# Sus scrofa COL16A1 (Collagen type XVI alpha 1 chain)

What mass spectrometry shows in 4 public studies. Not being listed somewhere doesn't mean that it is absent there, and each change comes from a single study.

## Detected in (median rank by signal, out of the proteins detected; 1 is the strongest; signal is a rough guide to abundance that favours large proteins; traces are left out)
articular cartilage  #46 of 520 (1 study)
cartilage  #26 of 54 (1 study)
pancreas  #4600 of 6900 (1 study)

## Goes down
240 days vs 60 days of age [backfat of Ningxiang barrow pigs]: 1.5-fold (n=3)